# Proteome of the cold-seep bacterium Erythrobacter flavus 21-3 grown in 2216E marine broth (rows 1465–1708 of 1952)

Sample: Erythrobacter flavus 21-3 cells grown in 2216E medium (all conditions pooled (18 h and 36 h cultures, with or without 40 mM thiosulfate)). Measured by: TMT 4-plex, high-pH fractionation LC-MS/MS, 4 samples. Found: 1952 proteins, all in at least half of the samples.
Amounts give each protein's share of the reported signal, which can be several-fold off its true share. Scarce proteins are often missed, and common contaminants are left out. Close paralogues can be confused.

• D0Y83_14020, Uncharacterized protein — 130 ppm
• mltG, endolytic transglycosylase MltG — 130 ppm
• D0Y83_13390, LysR family transcriptional regulator — 130 ppm
• D0Y83_03625, Uncharacterized protein — 130 ppm
• D0Y83_15590, NupC/NupG family nucleoside CNT transporter — 130 ppm
• D0Y83_01780, DUF4007 family protein — 130 ppm
• D0Y83_07810, acyl-CoA thioesterase II — 130 ppm
• leuB, 3-isopropylmalate dehydrogenase — 130 ppm
• D0Y83_05180, peptidoglycan lytic exotransglycosylase — 130 ppm
• D0Y83_13470, A/G-specific adenine glycosylase — 130 ppm
• D0Y83_05465, J domain-containing protein — 130 ppm
• D0Y83_12470, Uncharacterized protein — 130 ppm
• D0Y83_14080, NAD(P)-dependent oxidoreductase — 130 ppm
• D0Y83_14710, flagellar motor protein — 120 ppm
• D0Y83_05530, peptidylprolyl isomerase — 120 ppm
• D0Y83_12570, DUF2062 domain-containing protein — 120 ppm
• D0Y83_01770, Phosphoadenosine phosphosulphate reductase domain-containing protein — 120 ppm
• D0Y83_11035, nucleoside triphosphate pyrophosphohydrolase — 120 ppm
• D0Y83_07135, penicillin-binding protein 2 — 120 ppm
• rsmI, 16S rRNA (cytidine(1402)-2-O)-methyltransferase — 120 ppm
• D0Y83_14965, ABC transporter ATP-binding protein/permease — 120 ppm
• D0Y83_00850, efflux transporter outer membrane subunit — 120 ppm
• D0Y83_00410, HAD family phosphatase — 120 ppm
• D0Y83_00845, TetR/AcrR family transcriptional regulator — 120 ppm
• D0Y83_07515, DUF1285 domain-containing protein — 120 ppm
• purS, phosphoribosylformylglycinamidine synthase subunit PurS — 120 ppm
• D0Y83_14665, ABC transporter permease — 120 ppm
• rpoN, RNA polymerase sigma-54 factor — 120 ppm
• ruvC, crossover junction endodeoxyribonuclease RuvC — 120 ppm
• metW, methionine biosynthesis protein MetW — 120 ppm
• D0Y83_01310, type II toxin-antitoxin system Phd/YefM family antitoxin — 120 ppm
• D0Y83_04040, glycosyltransferase, exosortase A system-associated — 120 ppm
• D0Y83_01995, DUF4167 domain-containing protein — 120 ppm
• D0Y83_14460, Transporter — 120 ppm
• D0Y83_06070, phytoene/squalene synthase family protein — 120 ppm
• D0Y83_13105, glycosyltransferase family 2 protein — 120 ppm
• D0Y83_10330, Uncharacterized protein — 120 ppm
• D0Y83_09050, RNA polymerase sigma factor — 120 ppm
• D0Y83_11380, biotin--[acetyl-CoA-carboxylase] ligase — 120 ppm
• D0Y83_00010, DUF983 domain-containing protein — 120 ppm
• D0Y83_09885, M23 family peptidase — 120 ppm
• D0Y83_14475, glycosyltransferase — 120 ppm
• D0Y83_01555, tetratricopeptide repeat protein — 120 ppm
• D0Y83_11655, hydrolase 1, exosortase A system-associated — 120 ppm
• D0Y83_06140, Peptidase A2 domain-containing protein — 120 ppm
• D0Y83_15215, energy transducer TonB — 120 ppm
• D0Y83_08585, phosphatidylcholine/phosphatidylserine synthase — 120 ppm
• D0Y83_00485, SDR family oxidoreductase — 120 ppm
• D0Y83_01595, DUF6692 domain-containing protein — 120 ppm
• D0Y83_01860, arsenate reductase ArsC — 120 ppm
• D0Y83_11615, capsular biosynthesis protein — 120 ppm
• D0Y83_08255, sensor domain-containing diguanylate cyclase — 120 ppm
• D0Y83_07025, Uncharacterized protein — 110 ppm
• D0Y83_08035, dihydroneopterin aldolase — 110 ppm
• D0Y83_12335, aromatic ring-hydroxylating dioxygenase subunit alpha — 110 ppm
• D0Y83_15715, 30S ribosomal protein S20 — 110 ppm
• D0Y83_11570, cell division protein ZapE — 110 ppm
• D0Y83_06240, (2Fe-2S)-binding protein — 110 ppm
• recR, recombination protein RecR — 110 ppm
• D0Y83_08695, Cytochrome C biogenesis protein — 110 ppm
• D0Y83_05580, dodecin domain-containing protein — 110 ppm
• D0Y83_05665, insulinase family protein — 110 ppm
• trmD, tRNA (guanosine(37)-N1)-methyltransferase TrmD — 110 ppm
• D0Y83_13435, DUF1489 family protein — 110 ppm
• D0Y83_11595, FemAB family PEP-CTERM system-associated protein — 110 ppm
• D0Y83_00615, AbrB/MazE/SpoVT family DNA-binding domain-containing protein — 110 ppm
• D0Y83_12060, glutathione S-transferase family protein — 110 ppm
• D0Y83_02890, Lipoprotein — 110 ppm
• D0Y83_09505, 3-dehydroquinate synthase — 110 ppm
• D0Y83_08385, glycosyltransferase family 4 protein — 110 ppm
• D0Y83_09510, shikimate kinase — 110 ppm
• D0Y83_09690, diguanylate cyclase — 110 ppm
• D0Y83_08170, Abasic site processing protein — 110 ppm
• D0Y83_05095, VOC family protein — 110 ppm
• D0Y83_14470, Glycosyltransferase RgtA/B/C/D-like domain-containing protein — 110 ppm
• D0Y83_03140, N-acetyltransferase — 110 ppm
• D0Y83_11390, NADH-quinone oxidoreductase subunit M — 110 ppm
• D0Y83_13560, AbiV family abortive infection protein — 110 ppm
• D0Y83_12480, Uncharacterized protein — 110 ppm
• D0Y83_02370, 50S ribosomal protein L35 — 110 ppm
• D0Y83_14055, acyl-CoA dehydrogenase — 110 ppm
• D0Y83_05995, Peptidase inhibitor I78 — 110 ppm
• D0Y83_15445, fatty acid desaturase — 110 ppm
• D0Y83_09055, copper resistance system multicopper oxidase — 110 ppm
• D0Y83_05900, Uncharacterized protein — 110 ppm
• D0Y83_13615, DUF1570 domain-containing protein — 110 ppm
• D0Y83_07090, SDR family oxidoreductase — 110 ppm
• D0Y83_03370, Peptidase S8/S53 domain-containing protein — 110 ppm
• D0Y83_00165, Uncharacterized protein — 100 ppm
• D0Y83_02835, N-acetyltransferase — 100 ppm
• D0Y83_14740, flagellar basal body L-ring protein FlgH — 100 ppm
• D0Y83_06450, Uncharacterized protein — 100 ppm
• D0Y83_10610, sulfotransferase family protein — 100 ppm
• D0Y83_09710, DUF3459 domain-containing protein — 100 ppm
• D0Y83_13300, MAPEG family protein — 100 ppm
• D0Y83_02475, OmpA family protein — 100 ppm
• D0Y83_13715, Uncharacterized protein — 100 ppm
• D0Y83_03095, metallophosphoesterase — 100 ppm
• D0Y83_10350, Uncharacterized protein — 100 ppm
• D0Y83_08050, molybdenum cofactor biosynthesis protein MoaE — 100 ppm
• D0Y83_11660, class I SAM-dependent RNA methyltransferase — 100 ppm
• D0Y83_13860, methanol dehydrogenase — 100 ppm
• D0Y83_00060, glyoxalase — 100 ppm
• D0Y83_05775, urea carboxylase-associated family protein — 100 ppm
• D0Y83_12705, GGDEF domain-containing protein — 100 ppm
• D0Y83_01970, BON domain-containing protein — 100 ppm
• D0Y83_00130, Uncharacterized protein — 100 ppm
• truA, tRNA pseudouridine(38-40) synthase TruA — 99 ppm
• D0Y83_06970, segregation/condensation protein A — 99 ppm
• D0Y83_04370, UrcA family protein — 99 ppm
• D0Y83_05605, DUF2171 domain-containing protein — 98 ppm
• D0Y83_09245, transcriptional regulator — 98 ppm
• pgeF, peptidoglycan editing factor PgeF — 98 ppm
• D0Y83_07315, siroheme synthase — 98 ppm
• D0Y83_06045, NUDIX domain-containing protein — 98 ppm
• D0Y83_07250, glycosyltransferase family 1 protein — 97 ppm
• D0Y83_08720, diaminopimelate epimerase — 97 ppm
• D0Y83_09925, Uncharacterized protein — 97 ppm
• D0Y83_11520, Outer membrane protein beta-barrel domain-containing protein — 96 ppm
• D0Y83_03670, Transcriptional regulator AbiEi antitoxin N-terminal domain-containing protein — 96 ppm
• D0Y83_09730, LacI family transcriptional regulator — 96 ppm
• D0Y83_13635, cryptochrome/photolyase family protein — 95 ppm
• D0Y83_05380, DUF3667 domain-containing protein — 95 ppm
• tmk, dTMP kinase — 95 ppm
• D0Y83_06335, MBL fold metallo-hydrolase — 95 ppm
• D0Y83_15040, ferrous iron transport protein A — 95 ppm
• pstC, phosphate ABC transporter permease subunit PstC — 95 ppm
• D0Y83_13340, ergothioneine biosynthesis protein EgtB — 95 ppm
• D0Y83_04030, glutamate synthase large subunit — 94 ppm
• D0Y83_08435, chorismate mutase — 94 ppm
• D0Y83_06205, protein-glutamate O-methyltransferase CheR — 94 ppm
• D0Y83_00795, hotdog fold thioesterase — 94 ppm
• moaB, molybdenum cofactor biosynthesis protein B — 94 ppm
• D0Y83_01515, iron permease — 94 ppm
• D0Y83_07620, deoxyguanosinetriphosphate triphosphohydrolase — 94 ppm
• D0Y83_03120, divalent-cation tolerance protein CutA — 94 ppm
• D0Y83_10575, dienelactone hydrolase family protein — 94 ppm
• D0Y83_02540, YdbS-like PH domain-containing protein — 93 ppm
• D0Y83_04020, enoyl-CoA hydratase — 93 ppm
• prmC, peptide chain release factor N(5)-glutamine methyltransferase — 93 ppm
• D0Y83_04565, Acyl-CoA thioesterase-like C-terminal domain-containing protein — 93 ppm
• D0Y83_11470, Uncharacterized protein — 93 ppm
• D0Y83_05595, Histidine phosphatase family protein — 93 ppm
• ccoP, cytochrome-c oxidase, cbb3-type subunit III — 93 ppm
• arsC, arsenate reductase (glutaredoxin) — 92 ppm
• D0Y83_11725, DNA polymerase III subunit alpha — 91 ppm
• D0Y83_07905, lactoylglutathione lyase — 91 ppm
• D0Y83_02290, amidohydrolase — 91 ppm
• D0Y83_00040, dicarboxylate/amino acid:cation symporter — 91 ppm
• D0Y83_02810, ligase-associated DNA damage response exonuclease — 90 ppm
• D0Y83_09230, ATP-dependent acyl-CoA ligase — 90 ppm
• D0Y83_14130, LPXTG cell wall anchor domain-containing protein — 89 ppm
• D0Y83_04965, transcriptional regulator — 89 ppm
• D0Y83_03865, transcriptional regulator — 89 ppm
• D0Y83_03185, DUF559 domain-containing protein — 89 ppm
• D0Y83_06490, SPOR domain-containing protein — 88 ppm
• D0Y83_03305, sensor histidine kinase — 88 ppm
• D0Y83_12730, ABC transporter ATP-binding protein — 88 ppm
• D0Y83_06340, glycerol kinase — 87 ppm
• D0Y83_10230, carotenoid oxygenase — 87 ppm
• D0Y83_02600, HlyC/CorC family transporter — 87 ppm
• apaG, Co2+/Mg2+ efflux protein ApaG — 87 ppm
• D0Y83_01250, Uncharacterized protein — 87 ppm
• hemN, oxygen-independent coproporphyrinogen III oxidase — 87 ppm
• D0Y83_04925, TetR/AcrR family transcriptional regulator — 87 ppm
• D0Y83_00895, HNH endonuclease — 86 ppm
• D0Y83_10270, chorismate mutase — 86 ppm
• D0Y83_09500, GNAT family N-acetyltransferase — 86 ppm
• D0Y83_03995, LPS export ABC transporter periplasmic protein LptC — 85 ppm
• D0Y83_01785, cysteine desulfurase — 85 ppm
• D0Y83_07980, pyridoxine 5-phosphate synthase — 85 ppm
• D0Y83_00115, Uncharacterized protein — 84 ppm
• D0Y83_01340, class I SAM-dependent methyltransferase — 84 ppm
• D0Y83_05365, MaoC family dehydratase — 84 ppm
• D0Y83_07825, GNAT family N-acetyltransferase — 84 ppm
• D0Y83_06960, SPOR domain-containing protein — 84 ppm
• D0Y83_02375, SDR family oxidoreductase — 84 ppm
• D0Y83_14660, ABC transporter ATP-binding protein — 83 ppm
• D0Y83_13035, N-acetyltransferase — 83 ppm
• D0Y83_14370, Uncharacterized protein — 83 ppm
• D0Y83_14280, thymidine kinase — 82 ppm
• nrdR, transcriptional repressor NrdR — 82 ppm
• D0Y83_02145, DedA family protein — 82 ppm
• D0Y83_03375, DUF6602 domain-containing protein — 82 ppm
• D0Y83_07280, Uncharacterized protein — 82 ppm
• D0Y83_09840, PaaI family thioesterase — 81 ppm
• D0Y83_09915, SLC13 family permease — 80 ppm
• D0Y83_15105, DUF1134 domain-containing protein — 80 ppm
• D0Y83_03715, DUF2141 domain-containing protein — 80 ppm
• D0Y83_00550, YbhB/YbcL family Raf kinase inhibitor-like protein — 80 ppm
• D0Y83_12325, bifunctional folylpolyglutamate synthase/dihydrofolate synthase — 80 ppm
• D0Y83_07915, DUF2236 domain-containing protein — 80 ppm
• D0Y83_14360, Uncharacterized protein — 80 ppm
• D0Y83_09980, sodium-dependent transporter — 80 ppm
• D0Y83_10875, MBL fold metallo-hydrolase — 80 ppm
• ftsE, cell division ATP-binding protein FtsE — 79 ppm
• D0Y83_01495, acetolactate synthase large subunit — 79 ppm
• D0Y83_03950, Uncharacterized protein — 79 ppm
• D0Y83_14420, N-acyl homoserine lactonase family protein — 79 ppm
• D0Y83_03195, Uncharacterized protein — 79 ppm
• D0Y83_15095, N-acetyltransferase — 79 ppm
• D0Y83_02355, AraC family transcriptional regulator — 79 ppm
• moaC, cyclic pyranopterin monophosphate synthase MoaC — 79 ppm
• D0Y83_10725, vgr related protein — 78 ppm
• plsY, glycerol-3-phosphate 1-O-acyltransferase — 78 ppm
• D0Y83_01735, DUF2384 domain-containing protein — 77 ppm
• D0Y83_05610, VIT family protein — 77 ppm
• D0Y83_03545, LysR family transcriptional regulator — 77 ppm
• D0Y83_14680, response regulator — 77 ppm
• D0Y83_13985, uroporphyrinogen-III synthase — 77 ppm
• queF, NADPH-dependent 7-cyano-7-deazaguanine reductase QueF — 77 ppm
• D0Y83_06880, MarR family transcriptional regulator — 76 ppm
• D0Y83_03280, nucleoside deaminase — 76 ppm
• D0Y83_10550, methyltransferase domain-containing protein — 76 ppm
• D0Y83_13500, MerR family transcriptional regulator — 76 ppm
• D0Y83_01400, cation-transporting P-type ATPase — 75 ppm
• D0Y83_06440, TonB-dependent receptor — 74 ppm
• D0Y83_15280, PilZ domain-containing protein — 74 ppm
• D0Y83_04470, Uncharacterized protein — 74 ppm
• D0Y83_07115, ABC transporter — 74 ppm
• D0Y83_06230, MATE family efflux transporter — 74 ppm
• D0Y83_06755, FMN-binding negative transcriptional regulator — 74 ppm
• D0Y83_12445, glycosyltransferase WbuB — 74 ppm
• D0Y83_07395, RNA methyltransferase — 74 ppm
• D0Y83_07345, asparaginase — 73 ppm
• D0Y83_04260, DUF389 domain-containing protein — 73 ppm
• D0Y83_06810, AarF/ABC1/UbiB kinase family protein — 73 ppm
• D0Y83_09135, Nitrogen fixation protein FixH — 72 ppm
• D0Y83_01540, copper chaperone — 72 ppm
• D0Y83_03825, CoA transferase — 71 ppm
• D0Y83_12095, DUF541 domain-containing protein — 71 ppm
• D0Y83_09350, LysR family transcriptional regulator — 71 ppm
• D0Y83_03965, Porin — 71 ppm
• D0Y83_01050, UPF0145 protein D0Y83_01050 — 70 ppm
• phoB, phosphate regulon transcriptional regulatory protein PhoB — 70 ppm
• D0Y83_01385, cytochrome-c oxidase — 70 ppm
• D0Y83_09250, PAS domain S-box protein — 70 ppm
• D0Y83_05700, Ku protein — 69 ppm
• D0Y83_00695, HlyD family secretion protein — 69 ppm
• uvrC, excinuclease ABC subunit UvrC — 69 ppm
• D0Y83_10745, Prolyl 4-hydroxylase alpha subunit Fe(2+) 2OG dioxygenase domain-containing protein — 69 ppm
• D0Y83_03015, PaaI family thioesterase — 69 ppm
• D0Y83_14350, Phage shock protein B — 69 ppm
• D0Y83_14610, acyl-CoA dehydrogenase — 67 ppm